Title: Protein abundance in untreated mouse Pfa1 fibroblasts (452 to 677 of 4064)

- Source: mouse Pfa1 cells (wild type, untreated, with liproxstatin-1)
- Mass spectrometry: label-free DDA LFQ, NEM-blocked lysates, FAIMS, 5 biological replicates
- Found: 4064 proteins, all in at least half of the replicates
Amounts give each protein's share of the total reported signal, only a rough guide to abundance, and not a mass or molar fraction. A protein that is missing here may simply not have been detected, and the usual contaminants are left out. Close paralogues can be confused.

- Upf1, Regulator of nonsense transcripts 1 [Q9EPU0] — 330 ppm
- Sec31a, Protein transport protein Sec31A [Q3UPL0] — 330 ppm
- Gart, Trifunctional purine biosynthetic protein adenosine-3 [Q64737] — 320 ppm
- Psmd11, 26S proteasome non-ATPase regulatory subunit 11 [Q8BG32] — 320 ppm
- Ppid, Peptidyl-prolyl cis-trans isomerase D [Q9CR16] — 320 ppm
- Tubb2a, Tubulin beta-2A chain [Q7TMM9] — 320 ppm
- Eif3a, Eukaryotic translation initiation factor 3 subunit A [P23116] — 320 ppm
- Cdc42, Cell division control protein 42 homolog [P60766] — 320 ppm
- Snrpe, Small nuclear ribonucleoprotein E [P62305] — 320 ppm
- Cavin1, Caveolae-associated protein 1 [O54724] — 320 ppm
- Trim28, Transcription intermediary factor 1-beta [Q62318] — 320 ppm
- Dbi, Acyl-CoA-binding protein [P31786] — 320 ppm
- Rbbp7, Histone-binding protein RBBP7 [Q60973] — 320 ppm
- Gsn, Gelsolin [P13020] — 320 ppm
- Ube2l3, Ubiquitin-conjugating enzyme E2 L3 [P68037] — 310 ppm
- Smarca5, SWI/SNF-related matrix-associated actin-dependent regulator of chromatin subfamily A member 5 [Q91ZW3] — 310 ppm
- Erh, Enhancer of rudimentary homolog [P84089] — 310 ppm
- Nampt, Nicotinamide phosphoribosyltransferase [Q99KQ4] — 310 ppm
- Lars1, Leucine--tRNA ligase, cytoplasmic [Q8BMJ2] — 310 ppm
- Apex1, DNA repair nuclease/redox regulator APEX1 [P28352] — 310 ppm
- Prmt1, Protein arginine N-methyltransferase 1 [Q9JIF0] — 310 ppm
- Fubp1, Far upstream element-binding protein 1 [Q91WJ8] — 310 ppm
- Cbx3, Chromobox protein homolog 3 [P23198] — 310 ppm
- Rrbp1, Ribosome-binding protein 1 [Q99PL5] — 310 ppm
- Cavin2, Caveolae-associated protein 2 [Q63918] — 310 ppm
- Tfrc, Transferrin receptor protein 1 [Q62351] — 310 ppm
- Pold1, DNA polymerase delta catalytic subunit [P52431] — 310 ppm, detected in 4 of 5
- Tomm20, Mitochondrial import receptor subunit TOM20 homolog [Q9DCC8] — 310 ppm
- Ilf3, Interleukin enhancer-binding factor 3 [Q9Z1X4] — 310 ppm
- Copa, Coatomer subunit alpha [Q8CIE6] — 310 ppm
- Sf3a1, Splicing factor 3A subunit 1 [Q8K4Z5] — 310 ppm
- Aprt, Adenine phosphoribosyltransferase [P08030] — 310 ppm
- Snrpd2, Small nuclear ribonucleoprotein Sm D2 [P62317] — 310 ppm
- Ftl1, Ferritin light chain 1 [P29391] — 310 ppm
- Aimp1, Aminoacyl tRNA synthase complex-interacting multifunctional protein 1 [P31230] — 300 ppm
- Parp1, Poly [ADP-ribose] polymerase 1 [P11103] — 300 ppm
- Eif4a3, Eukaryotic initiation factor 4A-III [Q91VC3] — 300 ppm
- Rdx, Radixin [P26043] — 300 ppm, detected in 4 of 5
- Tubb6, Tubulin beta-6 chain [Q922F4] — 300 ppm
- Atp5pf, ATP synthase peripheral stalk subunit F6, mitochondrial [P97450] — 300 ppm
- Prpf8, Pre-mRNA-processing-splicing factor 8 [Q99PV0] — 300 ppm
- Slc16a1, Monocarboxylate transporter 1 [P53986] — 300 ppm
- Lamp1, Lysosome-associated membrane glycoprotein 1 [P11438] — 300 ppm
- Psmc2, 26S proteasome regulatory subunit 7 [P46471] — 300 ppm
- Psmd7, 26S proteasome non-ATPase regulatory subunit 7 [P26516] — 300 ppm
- Ttll12, Tubulin--tyrosine ligase-like protein 12 [Q3UDE2] — 300 ppm
- Lap3, Cytosol aminopeptidase [Q9CPY7] — 300 ppm
- Polr2m, Polymerase (RNA) II (DNA directed) polypeptide M [A0A3B2WBC6] — 300 ppm
- Psme3, Proteasome activator complex subunit 3 [P61290] — 300 ppm
- Dld, Dihydrolipoyl dehydrogenase, mitochondrial [O08749] — 300 ppm
- Etf1, Eukaryotic peptide chain release factor subunit 1 [Q8BWY3] — 300 ppm
- Idh3a, Isocitrate dehydrogenase [NAD] subunit alpha, mitochondrial [Q9D6R2] — 300 ppm
- Txnrd1, Thioredoxin reductase 1, cytoplasmic [Q9JMH6] — 300 ppm
- Atox1, Copper transport protein ATOX1 [O08997] — 290 ppm, detected in 4 of 5
- Ddx42, ATP-dependent RNA helicase DDX42 [Q810A7] — 290 ppm
- Sh3gl1, Endophilin-A2 [Q62419] — 290 ppm
- Abce1, ATP-binding cassette sub-family E member 1 [P61222] — 290 ppm
- Igf2bp1, Insulin-like growth factor 2 mRNA-binding protein 1 [O88477] — 290 ppm
- Rpl32, Large ribosomal subunit protein eL32 [P62911] — 290 ppm
- Rbm14, RNA-binding protein 14 [Q8C2Q3] — 290 ppm
- Got1, Aspartate aminotransferase, cytoplasmic [P05201] — 290 ppm
- Jpt2, Jupiter microtubule associated homolog 2 [Q6PGH2] — 290 ppm
- Prpsap1, Phosphoribosyl pyrophosphate synthase-associated protein 1 [Q9D0M1] — 290 ppm, detected in 4 of 5
- Eif3f, Eukaryotic translation initiation factor 3 subunit F [Q9DCH4] — 290 ppm
- Psmd1, 26S proteasome non-ATPase regulatory subunit 1 [Q3TXS7] — 290 ppm
- Aldh18a1, Delta-1-pyrroline-5-carboxylate synthase [Q9Z110] — 290 ppm
- Pdcd6ip, Programmed cell death 6-interacting protein [Q9WU78] — 290 ppm
- Atp5mf, ATP synthase F(0) complex subunit f, mitochondrial [P56135] — 290 ppm
- Gclm, Glutamate--cysteine ligase regulatory subunit [O09172] — 290 ppm
- Pgls, 6-phosphogluconolactonase [Q9CQ60] — 290 ppm
- Rbm8a, RNA-binding protein 8A [Q9CWZ3] — 290 ppm
- Sdha, Succinate dehydrogenase [ubiquinone] flavoprotein subunit, mitochondrial [Q8K2B3] — 280 ppm
- Pdap1, 28 kDa heat- and acid-stable phosphoprotein [Q3UHX2] — 280 ppm
- Rpl38, Large ribosomal subunit protein eL38 [Q9JJI8] — 280 ppm
- Oat, Ornithine aminotransferase, mitochondrial [P29758] — 280 ppm
- Ipo5, Importin-5 [Q8BKC5] — 280 ppm
- Ywhah, 14-3-3 protein eta [P68510] — 280 ppm
- Hdgf, Hepatoma-derived growth factor [P51859] — 280 ppm
- Bpnt1, 3'(2'),5'-bisphosphate nucleotidase 1 [Q9Z0S1] — 280 ppm
- Psmd6, 26S proteasome non-ATPase regulatory subunit 6 [Q99JI4] — 280 ppm
- Atp5pb, ATP synthase peripheral stalk subunit b, mitochondrial [Q9CQQ7] — 280 ppm
- Psmd14, 26S proteasome non-ATPase regulatory subunit 14 [O35593] — 280 ppm
- Nasp, Nuclear autoantigenic sperm protein [Q99MD9] — 280 ppm
- Nono, Non-POU domain-containing octamer-binding protein [Q99K48] — 280 ppm
- Gpi, Glucose-6-phosphate isomerase [P06745] — 280 ppm
- Eif2a, Eukaryotic translation initiation factor 2A [Q8BJW6] — 280 ppm
- Rps27, Small ribosomal subunit protein eS27 [Q6ZWU9] — 270 ppm
- Prmt5, Protein arginine N-methyltransferase 5 [Q8CIG8] — 270 ppm
- Tpr, Nucleoprotein TPR [Q7M739] — 270 ppm
- Psmd5, 26S proteasome non-ATPase regulatory subunit 5 [Q8BJY1] — 270 ppm
- Gmfb, Glia maturation factor beta [Q9CQI3] — 270 ppm
- Rbm17, Splicing factor 45 [Q8JZX4] — 270 ppm
- Rtcb, RNA-splicing ligase RtcB homolog [Q99LF4] — 270 ppm
- Uqcrc2, Cytochrome b-c1 complex subunit 2, mitochondrial [Q9DB77] — 270 ppm
- Eif3j1/Eif3j2, Eukaryotic translation initiation factor 3 subunit J-A [Q3UGC7] — 270 ppm
- Hnrnpa0, Heterogeneous nuclear ribonucleoprotein A0 [Q9CX86] — 270 ppm
- Rab5c, Ras-related protein Rab-5C [P35278] — 270 ppm
- Adh5, Alcohol dehydrogenase class-3 [P28474] — 270 ppm
- Snrnp200, U5 small nuclear ribonucleoprotein 200 kDa helicase [Q6P4T2] — 270 ppm
- Gsr, Glutathione reductase, mitochondrial [P47791] — 270 ppm
- Bzw1, eIF5-mimic protein 2 [Q9CQC6] — 270 ppm
- Lrpprc, Leucine-rich PPR motif-containing protein, mitochondrial [Q6PB66] — 270 ppm
- Rab11b, Ras-related protein Rab-11B [P46638] — 270 ppm
- Myo1c, Unconventional myosin-Ic [Q9WTI7] — 270 ppm
- Rnh1, Ribonuclease inhibitor [Q91VI7] — 270 ppm
- Spr, Sepiapterin reductase [Q64105] — 270 ppm
- Abcf2, ATP-binding cassette sub-family F member 2 [Q99LE6] — 270 ppm
- Snrpd1, Small nuclear ribonucleoprotein Sm D1 [P62315] — 260 ppm, detected in 4 of 5
- Tcof1, Treacle protein [O08784] — 260 ppm
- Mcm2, DNA replication licensing factor MCM2 [P97310] — 260 ppm
- Nifk, MKI67 FHA domain-interacting nucleolar phosphoprotein [Q91VE6] — 260 ppm
- Nes, Nestin [Q6P5H2] — 260 ppm
- Eif3g, Eukaryotic translation initiation factor 3 subunit G [Q9Z1D1] — 260 ppm
- Nsfl1c, NSFL1 cofactor p47 [Q9CZ44] — 260 ppm
- Slc7a1, High affinity cationic amino acid transporter 1 [Q09143] — 260 ppm
- Immt, MICOS complex subunit Mic60 [Q8CAQ8] — 260 ppm
- Map3k19, Mitogen-activated protein kinase kinase kinase 19 [E9Q3S4] — 260 ppm, detected in 4 of 5
- Eif3m, Eukaryotic translation initiation factor 3 subunit M [Q99JX4] — 260 ppm
- Rps29, Small ribosomal subunit protein uS14 [P62274] — 260 ppm, detected in 4 of 5
- Slc38a2, Sodium-coupled neutral amino acid symporter 2 [Q8CFE6] — 260 ppm
- Cope, Coatomer subunit epsilon [O89079] — 260 ppm
- Pin1, Peptidyl-prolyl cis-trans isomerase NIMA-interacting 1 [Q9QUR7] — 260 ppm
- Capzb, F-actin-capping protein subunit beta [A2AMW0] — 260 ppm
- Col1a1, Collagen alpha-1(I) chain [P11087] — 250 ppm
- Bsg, Basigin [P18572] — 250 ppm, detected in 4 of 5
- Utp18, U3 small nucleolar RNA-associated protein 18 homolog [Q5SSI6] — 250 ppm
- Ncam1, Neural cell adhesion molecule 1 [P13595] — 250 ppm
- Tnpo1, Transportin-1 [Q8BFY9] — 250 ppm
- Ftsj3, pre-rRNA 2'-O-ribose RNA methyltransferase FTSJ3 [Q9DBE9] — 250 ppm
- Septin7, Septin-7 [O55131] — 250 ppm
- Ppp2ca, Serine/threonine-protein phosphatase 2A catalytic subunit alpha isoform [P63330] — 250 ppm
- Gcn1, Stalled ribosome sensor GCN1 [E9PVA8] — 250 ppm
- Raly, RNA-binding protein Raly [Q64012] — 250 ppm
- Ddx39b, Spliceosome RNA helicase Ddx39b [Q9Z1N5] — 250 ppm
- Eif3l, Eukaryotic translation initiation factor 3 subunit L [Q8QZY1] — 250 ppm
- Lmnb1, Lamin-B1 [P14733] — 250 ppm
- Psmc5, 26S proteasome regulatory subunit 8 [P62196] — 250 ppm
- Fubp3, Far upstream element (FUSE) binding protein 3 [A2AJ72] — 250 ppm
- Skp1, S-phase kinase-associated protein 1 [Q9WTX5] — 250 ppm
- Col1a2, Collagen alpha-2(I) chain [Q01149] — 250 ppm
- Snw1, SNW domain-containing protein 1 [Q9CSN1] — 250 ppm
- Bop1, Ribosome biogenesis protein BOP1 [P97452] — 240 ppm
- Vapb, Vesicle-associated membrane protein-associated protein B [Q9QY76] — 240 ppm
- Ncapd2, Condensin complex subunit 1 [Q8K2Z4] — 240 ppm
- Bcat1, Branched-chain-amino-acid aminotransferase, cytosolic [P24288] — 240 ppm
- Nsun2, RNA cytosine C(5)-methyltransferase NSUN2 [Q1HFZ0] — 240 ppm
- Tiprl, TIP41-like protein [Q8BH58] — 240 ppm
- Ddx1, ATP-dependent RNA helicase DDX1 [Q91VR5] — 240 ppm
- Ipo7, Importin-7 [Q9EPL8] — 240 ppm
- Cops8, COP9 signalosome complex subunit 8 [Q8VBV7] — 240 ppm
- Sf1, Splicing factor 1 [E9Q4Q2] — 240 ppm
- Mta2, Metastasis-associated protein MTA2 [Q9R190] — 240 ppm
- Psmc3, 26S proteasome regulatory subunit 6A [O88685] — 240 ppm
- Cops4, COP9 signalosome complex subunit 4 [O88544] — 240 ppm
- Arf4, ADP-ribosylation factor 4 [P61750] — 240 ppm
- Ndufa4, Cytochrome c oxidase subunit NDUFA4 [Q62425] — 240 ppm
- Cd44, CD44 antigen [P15379] — 240 ppm
- Farsb, Phenylalanine--tRNA ligase beta subunit [Q9WUA2] — 240 ppm
- Gls, Glutaminase kidney isoform, mitochondrial [D3Z7P3] — 240 ppm
- Cox4i1, Cytochrome c oxidase subunit 4 isoform 1, mitochondrial [P19783] — 240 ppm
- Vps35, Vacuolar protein sorting-associated protein 35 [Q9EQH3] — 240 ppm
- Psmd3, 26S proteasome non-ATPase regulatory subunit 3 [P14685] — 240 ppm
- Ube2v1, Ubiquitin-conjugating enzyme E2 variant 1 [Q9CZY3] — 240 ppm
- Copg1, Coatomer subunit gamma-1 [Q9QZE5] — 240 ppm
- Dnajc8, DnaJ homolog subfamily C member 8 [Q6NZB0] — 240 ppm
- Puf60, Poly(U)-binding-splicing factor PUF60 [Q3UEB3] — 240 ppm
- Mars1, Methionine--tRNA ligase, cytoplasmic [Q68FL6] — 240 ppm
- Snrpa1, U2 small nuclear ribonucleoprotein A' [P57784] — 230 ppm
- Taf15, TAF15 RNA polymerase II, TATA box binding protein (TBP)-associated factor [Q8BQ46] — 230 ppm
- Dhfr, Dihydrofolate reductase [P00375] — 230 ppm
- Tomm34, Mitochondrial import receptor subunit TOM34 [Q9CYG7] — 230 ppm
- Slc25a12, Electrogenic aspartate/glutamate antiporter SLC25A12, mitochondrial [Q8BH59] — 230 ppm
- Pes1, Pescadillo homolog [Q9EQ61] — 230 ppm
- Xpo5, Exportin-5 [Q924C1] — 230 ppm
- Txndc17, Thioredoxin domain-containing protein 17 [Q9CQM5] — 230 ppm
- Psmb3, Proteasome subunit beta type-3 [Q9R1P1] — 230 ppm
- Vdac3, Non-selective voltage-gated ion channel VDAC3 [Q60931] — 230 ppm
- Sh3bgrl, Adapter Sh3bgrl [Q9JJU8] — 230 ppm, detected in 4 of 5
- Txndc5, Thioredoxin domain-containing protein 5 [Q91W90] — 230 ppm
- Nfix, Nuclear factor 1 X-type [P70257] — 230 ppm, detected in 4 of 5
- Atp5me, ATP synthase F(0) complex subunit e, mitochondrial [Q06185] — 230 ppm
- Rap1b, Ras-related protein Rap-1b [Q99JI6] — 230 ppm
- Sf3b3, Splicing factor 3B subunit 3 [Q921M3] — 230 ppm
- Naa15, N-alpha-acetyltransferase 15, NatA auxiliary subunit [Q80UM3] — 230 ppm
- Prpf19, Pre-mRNA-processing factor 19 [Q99KP6] — 230 ppm
- Afg2a, ATPase family gene 2 protein homolog A [Q3UMC0] — 230 ppm
- Rttn, Rotatin [Q8R4Y8] — 220 ppm, detected in 4 of 5
- Mrpl12, Large ribosomal subunit protein bL12m [Q9DB15] — 220 ppm
- Nup93, Nuclear pore complex protein Nup93 [Q8BJ71] — 220 ppm
- Ubqln1, Ubiquilin-1 [Q8R317] — 220 ppm
- Naa50, N-alpha-acetyltransferase 50 [Q6PGB6] — 220 ppm
- Csde1, Cold shock domain-containing protein E1 [Q91W50] — 220 ppm
- Pak2, Serine/threonine-protein kinase PAK 2 [Q8CIN4] — 220 ppm
- Pds5b, Sister chromatid cohesion protein PDS5 homolog B [Q4VA53] — 220 ppm
- Idi1, Isopentenyl-diphosphate Delta-isomerase 1 [P58044] — 220 ppm
- Tcea1, Transcription elongation factor A protein 1 [P10711] — 220 ppm
- Hdlbp, Vigilin [Q8VDJ3] — 220 ppm
- Lasp1, LIM and SH3 domain protein 1 [Q61792] — 220 ppm
- Eloc, Elongin-C [P83940] — 220 ppm
- Fh, Fumarate hydratase, mitochondrial [P97807] — 220 ppm
- Trmt10a, tRNA methyltransferase 10 homolog A [Q8C1Z8] — 220 ppm, detected in 4 of 5
- Rpn1, Dolichyl-diphosphooligosaccharide--protein glycosyltransferase subunit 1 [Q91YQ5] — 220 ppm
- Umps, Uridine 5'-monophosphate synthase [P13439] — 220 ppm
- Ranbp2, E3 SUMO-protein ligase RanBP2 [Q9ERU9] — 220 ppm
- Ctps1, CTP synthase 1 [P70698] — 220 ppm
- Npepps, Puromycin-sensitive aminopeptidase [Q11011] — 220 ppm
- Ufm1, Ubiquitin-fold modifier 1 [P61961] — 220 ppm, detected in 4 of 5
- Glod4, Glyoxalase domain-containing protein 4 [Q9CPV4] — 220 ppm
- Atp2a2, Sarcoplasmic/endoplasmic reticulum calcium ATPase 2 [O55143] — 210 ppm
- Tomm22, Mitochondrial import receptor subunit TOM22 homolog [Q9CPQ3] — 210 ppm
- Cluh, Clustered mitochondria protein homolog [Q5SW19] — 210 ppm
- Larp4, La-related protein 4 [Q8BWW4] — 210 ppm
- Cfdp1, Craniofacial development protein 1 [O88271] — 210 ppm
- Eif4g2, Eukaryotic translation initiation factor 4 gamma 2 [Q62448] — 210 ppm
- Ppp1ca, Serine/threonine-protein phosphatase PP1-alpha catalytic subunit [P62137] — 210 ppm
- Pdlim1, PDZ and LIM domain protein 1 [O70400] — 210 ppm
- Dhx15, ATP-dependent RNA helicase DHX15 [O35286] — 210 ppm
- Rab14, Ras-related protein Rab-14 [Q91V41] — 210 ppm
- Ap2b1, AP-2 complex subunit beta [Q9DBG3] — 210 ppm
- Ubxn4, UBX domain-containing protein 4 [Q8VCH8] — 210 ppm
- Hadha, Trifunctional enzyme subunit alpha, mitochondrial [Q8BMS1] — 210 ppm
- Cyp51a1, Lanosterol 14-alpha demethylase [Q8K0C4] — 210 ppm
- Hars1, Histidine--tRNA ligase, cytoplasmic [Q61035] — 210 ppm
- Jpt1, Jupiter microtubule associated homolog 1 [P97825] — 210 ppm
- Fabp5, Fatty acid-binding protein 5 [Q05816] — 210 ppm, detected in 4 of 5
- Eno3, Beta-enolase [P21550] — 210 ppm